**FBXO3 – F-box only protein 3 in Homo sapiens [Q9UK99]**

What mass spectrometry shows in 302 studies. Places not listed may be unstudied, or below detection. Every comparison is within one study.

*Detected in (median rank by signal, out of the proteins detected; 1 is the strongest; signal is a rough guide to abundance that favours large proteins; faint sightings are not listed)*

OECM-1 cells  #1000 of 6700 (1 study)
HCT-15 cells  #1400 of 5400 (1 study)
CA1 region of hippocampus  #1400 of 5300 (1 study)
entorhinal cortex  #1400 of 4800 (1 study)
hippocampus  #1500 of 5300 (1 study)
PC-3 and PC-3M cells  #1100 of 2600 (1 study)
DLD-1 cells  #2200 of 8900 (3 studies, 320 to 4400)
T-ALL cells  #2200 of 7500 (1 study)
dentate gyrus  #1800 of 4900 (1 study)
breast  #2300 of 7300 (1 study)
HEK293A cells  #1800 of 4400 (1 study)
interventricular septum  #2100 of 5400 (1 study)
pelvis bone marrow  #2100 of 5500 (1 study)
mammary xenograft tumor (Homo sapiens with Mus musculus)  #2700 of 8100 (1 study)
bone marrow mesenchymal stem cells  #2600 of 7100 (1 study)
skull bone marrow  #2100 of 4300 (1 study)
LPS141 cells  #2600 of 6600 (1 study)
skin organoid epidermis  #2700 of 7100 (1 study)
MDA-MB-415 cells  #2100 of 4000 (1 study)
white matter  #2700 of 6900 (1 study)
vertebra bone marrow  #2400 of 5400 (1 study)
iPSC-derived midbrain progenitor cells  #2700 of 6700 (1 study)
NCI-H1568 cells  #2900 of 7200 (1 study)
IMR-90 cells  #2900 of 7500 (1 study)
valve interstitial cells  #3000 of 7600 (1 study)
prefrontal cortex  #3200 of 8500 (1 study)
iPSC-derived dopaminergic neurons  #3300 of 8800 (1 study)
BT-474 cells  #3100 of 8000 (2 studies, 1800 to 4500)
osteosarcoma cells  #3000 of 7100 (1 study)
BT-20 cells  #2700 of 6000 (2 studies, 2200 to 3300)
myocardium  #2800 of 6000 (1 study)
oral squamous cell carcinoma  #2400 of 4600 (1 study)
prostate cancer organoids  #3000 of 7100 (1 study)
germinal vesicle oocytes  #2800 of 6000 (1 study)
cerebral cortex  #2900 of 6100 (2 studies, 2500 to 3200)
MDA-MB-468 cells  #2900 of 6200 (4 studies, 2100 to 3600)
OE33 cells  #2800 of 5500 (1 study)
melanoma  #3200 of 7400 (2 studies, 2000 to 4500)
giant cell tumor of bone cells  #3200 of 7000 (1 study)
LNCaP cells  #3300 of 7800 (2 studies, 3100 to 3500)
heart left ventricle  #3100 of 6800 (2 studies, 2400 to 3800)
bronchial epithelial cells  #2300 of 3700 (1 study)
osteoblasts  #3200 of 7100 (1 study)
BLM cells  #3400 of 7700 (1 study)
pancreatic islets  #3200 of 6900 (1 study)
DAOY cells  #3300 of 7000 (1 study)
skin  #2600 of 4200 (4 studies, 2300 to 3200)
HaCaT cells  #3800 of 9000 (2 studies, 3600 to 4000)
soleus muscle  #2400 of 3600 (1 study)
U1 cells (Homo sapiens with Human immunodeficiency virus 1)  #3200 of 6400 (1 study)
TEX cells  #3300 of 6800 (1 study)
EGI-1 cells  #3100 of 5800 (1 study)
cultured cancer cells  #3700 of 8300 (1 study)
THP-1 macrophages  #2800 of 4900 (1 study)
A549 cells (Homo sapiens with Simian adenovirus Y25 with Severe acute respiratory syndrome coronavirus 2)  #3200 of 6400 (1 study)
MV4-11 cells  #3700 of 8400 (2 studies, 3200 to 4200)
QBI-293 cells  #3400 of 7000 (1 study)
A673 cells  #3200 of 5900 (2 studies, 2900 to 3400)
medulloblastoma  #3700 of 8200 (1 study)
A549-ACE2 cells  #3300 of 6300 (1 study)
medulloblastoma tumor  #3800 of 8300 (1 study)
MOLM-13 cells  #3400 of 6600 (2 studies, 2300 to 4500)
organotypic epidermis  #3400 of 6700 (1 study)
perirhinal cortex  #2900 of 4900 (1 study)
U937 cells  #3400 of 6400 (1 study)
naive T cells  #3100 of 5400 (1 study)
SK-MEL-147 cells  #3800 of 8000 (1 study)
RKO cells  #3600 of 7000 (3 studies, 3200 to 4100)
1321N1 cells  #4400 of 11000 (1 study)
Ewing sarcoma cells  #3600 of 7300 (1 study)
RD cells  #3700 of 7700 (2 studies, 2400 to 5100)
HL-60 cells  #3100 of 5300 (3 studies, 2500 to 3700)
glioblastoma cells  #4000 of 8700 (2 studies, 3700 to 4300)
SK-MEL-28 cells  #4500 of 11000 (1 study)
OV81.2 cells  #3700 of 7200 (1 study)
trophoblast stem cells  #2800 of 4400 (1 study)
kidney tubulointerstitium  #3600 of 6800 (1 study)
SCaBER cells  #3200 of 5400 (1 study)
A431 cells  #3900 of 7900 (1 study)
lymphoma cell lines  #4100 of 9100 (1 study)
HFFF-TERT fibroblasts (Homo sapiens with Human betaherpesvirus 5)  #3400 of 6200 (1 study)
anterior lens capsule  #3200 of 5500 (1 study)
skeletal muscle  #2800 of 4200 (3 studies, 1900 to 3300)
memory T cells  #3300 of 5500 (1 study)
HEK293T cells  #4000 of 8000 (10 studies, middle half 3100 to 4400)
MM.1S cells  #3700 of 6800 (5 studies, 2300 to 3800)
NCI-H929 cells  #4100 of 8500 (1 study)
MCF10A cells  #3800 of 7400 (3 studies, 3600 to 4600)
HEK293 cells  #3800 of 7200 (17 studies, middle half 3400 to 4100)
MCF-7 cells  #3900 of 7700 (8 studies, middle half 3200 to 4600)
exocrine pancreas  #3700 of 6700 (1 study)
Ramos cells  #3400 of 5700 (2 studies, 3100 to 3700)
A549-ACE2 cells (Homo sapiens with Severe acute respiratory syndrome coronavirus 2)  #3600 of 6300 (1 study)
A375 cells  #4100 of 8000 (3 studies, 3700 to 5200)
T47D cells  #3500 of 5900 (1 study)
choroid plexus organoids  #3600 of 6300 (1 study)
H1299 cells  #4000 of 7500 (2 studies, 3800 to 4100)
iPSC-derived neurons  #4100 of 8100 (3 studies, 2500 to 4600)
iPSC-derived retinal pigment epithelium  #4000 of 7600 (1 study)
SW480 cells  #3700 of 6500 (3 studies, 2600 to 4800)
A549 cells  #4100 of 7900 (11 studies, middle half 3400 to 4700)
U2OS cells  #4100 of 7800 (6 studies, 3200 to 4900)
Panc 10.05 cells  #3400 of 5500 (1 study)
neurons  #3500 of 5800 (1 study)
neutrophils  #3300 of 5000 (1 study)
A-498 cells  #4000 of 7400 (1 study)
K029A cells  #3800 of 6300 (1 study)
NCI-H292 cells  #3700 of 6000 (1 study)
EA.hy926 cells  #4200 of 7900 (2 studies, 3900 to 4500)
testis  #3600 of 5700 (1 study)
K562 cells  #4100 of 7400 (10 studies, middle half 3600 to 4800)
HT-29 cells  #4600 of 9100 (3 studies, 4600 to 4700)
HAP1 cells  #4100 of 7200 (8 studies, middle half 2700 to 4300)
Jurkat cells  #4200 of 7600 (6 studies, 3900 to 4900)
esophagus  #3800 of 6000 (1 study)
OV231 cells  #4100 of 7200 (1 study)
temporal cortex  #3600 of 5300 (1 study)
HepG2 cells  #4400 of 7800 (9 studies, middle half 3600 to 4600)
exocrine pancreas parenchyma  #3800 of 5900 (1 study)
induced pluripotent stem cells  #4800 of 9600 (3 studies, 4400 to 6200)
MDA-MB-231 cells  #4500 of 8500 (6 studies, 3300 to 5300)
MIA PaCa-2 cells  #4100 of 7000 (3 studies, 1600 to 4900)
HCT116 cells  #4100 of 6700 (11 studies, middle half 3700 to 4200)
liver  #3900 of 6300 (4 studies, 2600 to 5000)
cardiac organoids  #4100 of 6600 (1 study)
lung  #4900 of 9800 (2 studies, 4400 to 5500)
T cells  #3700 of 5400 (1 study)
glioma stem cells  #4200 of 7000 (1 study)
H441 cells  #4400 of 7700 (2 studies, 4100 to 4800)
KCNR cells  #4700 of 8700 (1 study)
colon cancer cells  #4000 of 6100 (1 study)
OVCAR-3 cells  #4700 of 8700 (2 studies, 3900 to 5600)
NALM-6 cells  #4600 of 8100 (1 study)
embryoid bodies  #5000 of 9500 (1 study)
Flp-In 293 cells  #4500 of 7700 (1 study)
vertebra  #3900 of 5700 (1 study)
JJN-3 cells  #4700 of 8400 (1 study)
T24 cells  #4500 of 7700 (2 studies, 3500 to 5600)
H460 cells  #4200 of 6500 (1 study)
dermal fibroblasts  #4400 of 7100 (2 studies, 3200 to 5500)
double-positive cells  #3900 of 5800 (1 study)
NCI-H660 cells  #5100 of 9500 (1 study)
TT cells  #4700 of 8100 (1 study)
telencephalic organoids  #4000 of 5900 (1 study)
iPSC-derived macrophages  #5000 of 9100 (1 study)
LS180 cells  #5500 of 11000 (1 study)
umbilical vein endothelial cells  #4300 of 6700 (1 study)
jejunal enteroids  #4300 of 6700 (1 study)
293T cells (Homo sapiens with Severe acute respiratory syndrome coronavirus 2)  #4600 of 7600 (1 study)
U-87 MG cells  #4700 of 7900 (2 studies, 4400 to 4900)
HCCLM3 cells  #4000 of 5800 (1 study)
placenta barrier model  #4400 of 7000 (1 study)
sperm  #4300 of 6800 (2 studies, 2700 to 6000)
LP-1 cells  #4800 of 8100 (1 study)
articular chondrocytes  #4500 of 7200 (1 study)
KBM-7 cells  #4600 of 7500 (1 study)
293T cells  #4600 of 7600 (1 study)
neural progenitor cells  #4000 of 5700 (1 study)
prostate cancer cells  #5200 of 9600 (1 study)
lung endothelial cells  #4900 of 8500 (1 study)
A549-hACE2 cells  #4400 of 6700 (1 study)
kidney tubular epithelial cells  #5200 of 9200 (1 study)
OPM-2 cells  #4900 of 8100 (1 study)
SW620 cells  #4800 of 7900 (1 study)
SNU-C5 cells (Homo sapiens with Escherichia coli)  #5200 of 9100 (1 study)
mobilized peripheral blood CD34+ cells  #4900 of 8300 (1 study)
AML cells  #4400 of 6600 (1 study)
enteroids  #4300 of 6300 (1 study)
head and neck squamous cell carcinoma tumor  #5200 of 9200 (1 study)
kidney endothelial cells  #5000 of 8500 (1 study)
HT-1080 cells  #5000 of 8500 (2 studies, 4800 to 5200)
Flp-In T-REx 293 cells  #5000 of 8300 (1 study)
SNU-C5 cells  #4900 of 8000 (1 study)
OCI-Ly1 cells  #4900 of 7900 (1 study)
NCI-H1975 cells  #4900 of 7900 (1 study)
PC-3 cells  #4800 of 7600 (3 studies, 4600 to 4900)
A549-hACE2 cells (Homo sapiens with Severe acute respiratory syndrome coronavirus 2)  #4500 of 6700 (1 study)
HFFF2 cells  #4500 of 6700 (1 study)
SUM159PT cells  #4400 of 6400 (1 study)
MAST109 cells  #5200 of 8700 (1 study)
Merkel cell carcinoma xenograft tumor (Homo sapiens with Mus musculus)  #5700 of 11000 (1 study)
KM12C cells  #4600 of 6800 (1 study)
Huh7 cells  #5100 of 8200 (5 studies, 4000 to 6800)
SH-SY5Y cells  #5400 of 9400 (3 studies, 4000 to 6500)
1BR3-hTERT cells  #4800 of 7400 (1 study)
liver endothelial cells  #5200 of 8400 (1 study)
HUVEC  #5300 of 8900 (2 studies, 5000 to 5600)
COR-L24 cells  #5200 of 8500 (1 study)
iPSC-derived cardiomyocytes  #5300 of 8800 (2 studies, 4100 to 6500)
microglia  #4900 of 7200 (1 study)
Huh7 cells (Homo sapiens with Severe acute respiratory syndrome coronavirus 2)  #5000 of 7600 (1 study)
KYSE-270 cells  #5200 of 8300 (1 study)
brain endothelial cells  #5300 of 8500 (1 study)
leukemic stem/progenitor cells  #5100 of 7800 (1 study)
urothelial cells  #5000 of 7500 (1 study)
cardiac endothelial cells  #5300 of 8400 (1 study)
Mast97 cells  #5400 of 8700 (1 study)
retinal pigment epithelium  #4900 of 7100 (1 study)
aortic endothelial cells  #5400 of 8600 (1 study)
GAMG cells  #5000 of 7400 (1 study)
urothelial cells (Homo sapiens with BK polyomavirus)  #5000 of 7500 (1 study)
gastric cancer cell lines  #5100 of 7500 (1 study)
PANC-1 cells  #5300 of 8200 (2 studies, 5200 to 5500)
pancreatic tumor  #5300 of 8200 (2 studies, 4600 to 6100)
HFFF-TERT fibroblasts (Homo sapiens with human cytomegalovirus)  #5000 of 7300 (1 study)
ovarian tumor  #5700 of 8900 (1 study)
SW1463 cells  #5600 of 8600 (1 study)
T-REx-293 cells  #5700 of 8900 (1 study)
SK-MEL-2 cells  #5500 of 8000 (1 study)
ARPE-19 cells  #5600 of 8300 (1 study)
D283 Med cells  #6000 of 9600 (1 study)
blood outgrowth endothelial cells  #5600 of 8300 (1 study)
embryonic stem cells  #5900 of 9000 (1 study)
foreskin fibroblasts  #5900 of 9000 (1 study)
lentoid bodies  #5900 of 8700 (1 study)
colorectal tumor  #6800 of 10000 (1 study)

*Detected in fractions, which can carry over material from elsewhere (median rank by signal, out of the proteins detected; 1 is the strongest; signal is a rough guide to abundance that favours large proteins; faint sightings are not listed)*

HEK293F cells, cytoplasm  #1400 of 5700 (1 study)

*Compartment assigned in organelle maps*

cytosol (UniProt gives nucleus)  U2OS cells, NCI-H2009 cells, Flp-In 293 cells, HEK293 cells, SGBS preadipocytes
cytosol, including cytoskeleton (UniProt gives nucleus)  HCC827 cells, NCI-H322 cells, U251 cells

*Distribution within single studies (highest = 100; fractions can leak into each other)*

SUM149PT cells 100, HCC1143 cells 91, T47D cells 86, BT-20 cells 67, down to MDA-MB-157 cells 38
MDA-MB-468 cells 100, HCC1599 cells 83, MDA-MB-453 cells 58, MDA-MB-231 cells 56, down to BT-549 cells 40
SK-MEL-1 cells 100, SH-4 cells 51, A375 cells 42, G-361 cells 34, down to RPMI-7951 cells 29
U2OS cells 100, HEK293T cells 95, HCT116 cells 90, RPE1 cells 42
HepG2 cells 100, SNU-182 cells 88, HuH-6 cells 84, HLE cells 84, down to SNU-387 cells 18
BLM cells 100, A431 cells 84, SK-MEL-147 cells 82, LPS141 cells 63, down to NCI-H2030 cells 25
HepG2 cells 100, SNU-182 cells 88, Huh-6 cells 84, HLE cells 84, down to SNU-387 cells 18
NOMO-1 cells 100, K562 cells 83, MOLM-16 cells 40

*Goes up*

extracellular vesicles isolated from human amniotic fluid | term vs second trimester gestation | 1.9x (n=6)
human Calu-3 cells | SARS-CoV-2 infection (24 h) vs mock | 1.3x (n=3)
human pluripotent stem cell-derived cardiac organoids (DM-matured) with corrected DSP gene | INCB054329 vs vehicle in DSP-corrected organoids | 1.8x (n=4)
cultured human cells | covalent PIN1 inhibitor CL74 vs DMSO | 1.5x (n=2)
patient-derived GNS166 glioma stem cells cultured as adherent neural stem cell cultures | 5 µM FRB44 vs untreated | 2x (n=4)
patient-derived GNS166 glioma stem cells cultured as adherent neural stem cell cultures | 5 µM FRB56 vs untreated | 2.2x (n=4)
human HEK293T cells | MLN4924 (2 µM, 24 h) vs DMSO | 2.4x (n=3)
proliferative early-passage human IMR90 lung fibroblasts | Inflachromene (5 days) vs untreated | 1.6x (n=3)
H9 human embryonic stem cells differentiating into induced neurons by NGN2 induction | day 2 vs day 0 of neuronal differentiation | 2.1x (n=2)
H9 human embryonic stem cells differentiating into induced neurons by NGN2 induction | day 4 vs day 0 of neuronal differentiation | 1.8x (n=2)
human iPSC-derived cells carrying doxycycline-inducible NGN2, cultured feeder-free | day 7 of neuronal induction vs undifferentiated iPSCs | 2.1x (n=3)
human iPSC-derived cells carrying doxycycline-inducible NGN2, cultured feeder-free | day 14 of neuronal induction vs undifferentiated iPSCs | 1.7x (n=3)
human JMSU1 bladder cancer cells | erdafitinib-resistant vs parental | 1.5x (n=3)
human MIA PaCa-2 pancreatic cancer cells | hydroxychloroquine vs water control | quantified only in HCQ (n=3)
human POE Ewing sarcoma cells with doxycycline-inducible EWSR1-FLI1 shRNA | doxycycline-induced EWSR1-FLI1 knockdown vs untreated | 1.7x (n=3)
human PSN1 pancreatic cancer cells | JNJ-64619178 plus indisulam (96 h) vs DMSO | 1.8x (n=8)
human SW620 colorectal adenocarcinoma cells | Pladienolide B (1.5 nM, 48 h) vs untreated | 1.7x (n=3)
human naive pluripotent stem cells differentiated in 2D culture toward trophectoderm | 2% DMSO vs N2B27 medium without DMSO | 2.4x
chromatin fraction of human U2OS cells | H2O2 (20 min) vs untreated | quantified only in H2O2 20 min (n=4)
chromatin fraction of human U2OS cells | H2O2 (60 min) vs untreated | quantified only in H2O2 60 min (n=4)

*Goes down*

human A375 melanoma cells | CR-1-31-B (10 nM, 36 h) vs DMSO | 1.8x (n=4)
BRAF-inhibitor-resistant human A375R melanoma cells selected with PLX4032 | CR-1-31-B (10 nM, 36 h) vs DMSO | 2x (n=4)
human Calu-3 lung adenocarcinoma cells | alpha variant SARS-CoV-2 (7 days) vs not infected | 1.4x (n=3)
human HEK293 cells | BI03058451 (1 µM, 24 h) vs DMSO | 1.3x (n=3)
human HEK293 cells | cycloheximide (100 µg/ml, 24 h) vs DMSO | 1.3x (n=3)
human HEK293 cells | CC-885 (1 µM, 24 h) vs DMSO | 1.3x (n=3)
human HEK293 wild-type cells | hypoxia (1% O2, 1 week) vs normoxia (21% O2) | 2.2x (n=3)
human HEK293T cells | DMAC1 knockout vs wild type | 1.7x (n=3)
human HMC3 microglial cells | narciclasine (24 h) vs DMSO | 2.1x (n=3)
human HMC3 microglial cells | Torin2 (24 h) vs DMSO | 2x (n=3)
human Huh7 hepatoma cells | 10 mM FAC with copper vs untreated | 1.6x (n=4)
laser-microdissected inner epidermis (excluding stratum corneum) of human skin biopsies | lesional psoriasis skin vs healthy control skin | 1.5x (n=8)
human KOLF2.1J iPSCs differentiated into neurons in culture | day 7 of neuronal differentiation vs undifferentiated iPSCs | 1.9x (n=5)
human KOLF2.1J iPSCs differentiated into neurons in culture | day 10 of neuronal differentiation vs undifferentiated iPSCs | 2.9x (n=5)
human KOLF2.1J iPSCs differentiated into neurons in culture | day 14 of neuronal differentiation vs undifferentiated iPSCs | 2.7x (n=5)
human KOLF2.1J iPSCs differentiated into neurons in culture | day 21 of neuronal differentiation vs undifferentiated iPSCs | 2.5x (n=5)
human KOLF2.1J iPSCs differentiated into neurons in culture | day 28 of neuronal differentiation vs undifferentiated iPSCs | 2.3x (n=5)
human K029A melanoma cells | chronic BRAF-inhibitor resistant vs parental, both DMSO-treated | 1.4x (n=3)
human MDA-MB-231 triple-negative breast cancer cells | TR-57 (150 nM, 48 h) vs DMSO vehicle | 2.2x (n=11)
hSYN1::dTomato-positive cells FACS-sorted from telencephalic organoids grown from human H9 dual reporter stem cells | day 120 vs day 40 in hSYN1::dTomato+ neurons | 1.9x (n=3)
in vitro differentiated human SGBS adipocytes | 10 µM TBBPA vs DMSO (8 days) | 1.8x (n=4)
in vitro differentiated human SGBS adipocytes | 10 µM TCBPA vs DMSO (8 days) | 1.5x (n=4)
human U251 glioblastoma cells under continuous temozolomide treatment | temozolomide for 6 days vs untreated | 1.7x (n=5)
human U937 promonocytic cells | DON vs untreated | 1.6x (n=3)
human U937 promonocytic cells | DON plus prostratin vs untreated | 1.6x (n=3)

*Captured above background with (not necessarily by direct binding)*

anti-FLAG pull-downs from human AC16 cardiomyocytes | FLAG-PLIN5 pull-down vs FLAG-β-Gal pull-down | quantified only in PLIN5 wt IP (n=3)
anti-FLAG pull-downs from human AC16 cardiomyocytes | FLAG-PLIN5(Δ461-463) pull-down vs FLAG-β-Gal pull-down | quantified only in PLIN5 Δ461-463 IP (n=3)
pull-downs with recombinant K57A-Rlig1 from lysates of human HEK293 Rlig1-knockout cells vs pull-downs with beads alone from lysates of human HEK293 Rlig1-knockout cells | K57A-Rlig1 pull-down vs bead control, unstressed cells | 6.8x (n=3)
pull-downs with recombinant K57A-Rlig1 from lysates of human HEK293 Rlig1-knockout cells vs pull-downs with beads alone from lysates of human HEK293 Rlig1-knockout cells | K57A-Rlig1 pull-down vs bead control, menadione-treated cells | 3.1x (n=3)
Halo-tag affinity purifications from transiently transfected human 293T cells | Halo-SAP25 1-200 pull-down vs Halo alone | quantified only in SAP25 1-200 (n=2)
Halo-tag affinity purifications from transiently transfected human 293T cells | Halo-SAP25 del110-119 pull-down vs Halo alone | quantified only in SAP25 del110-119 (n=3)
Halo-tag affinity purifications from transiently transfected human 293T cells | Halo-SAP25 LL149-150AA pull-down vs Halo alone | quantified only in SAP25 LL149-150AA (n=3)
Strep-Tactin pull-downs from human HEK293T cell lysate | ubiquitin pull-down vs empty beads | 180x (n=3)
anti-FLAG pull-downs from human HEK293T cells | FLAG-TTC30B pull-down vs untagged Cas9 control pull-down | quantified only in FLAG-TTC30B (n=6)
anti-GFP pull-downs from human HEK293T cells | ALMS1-sfGFP pull-down vs untagged control pull-down | 2.5x (n=7)
anti-FLAG pull-downs from human HEK293T cells | FLAG-USP19 pull-down vs FLAG-MXRA8 pull-down | 7.5x (n=4)
streptavidin pull-downs of biotinylated proteins from human HEK293 T-REx cells expressing miniTurboID-V5 | PRICKLE2 miniTurboID vs miniTurboID alone | 3.2x (n=5)

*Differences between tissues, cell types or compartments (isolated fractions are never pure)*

Homo sapiens CD4+ T cells | nucleus vs cytosol, resting cells | 5.1x lower (n=3)
Homo sapiens CD4+ T cells | membrane/organelle fraction vs cytosol, resting cells | 3.2x lower (n=3)
cortical brain tissue of healthy adult humans | isolated cerebral vessels vs bulk cortical tissue | 2.5x lower (n=4)
Homo sapiens | HepG2 cells vs PH5CH hepatocytes | 3.4x higher (n=3)
Homo sapiens | HLE cells vs PH5CH hepatocytes | 2.9x higher (n=3)
Homo sapiens | hiPS cells vs HEK293 cells, both carrying inducible KRAB-dCas9 | 5.6x lower (n=3)
Homo sapiens | RKO cells vs iPSCs | 2.3x higher (n=3)

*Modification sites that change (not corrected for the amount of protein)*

K71 acetylation (Q9UK99): human HAP1 cells | MS-275 (3 µM, 24 h) vs untreated | 1.3x higher (n=3)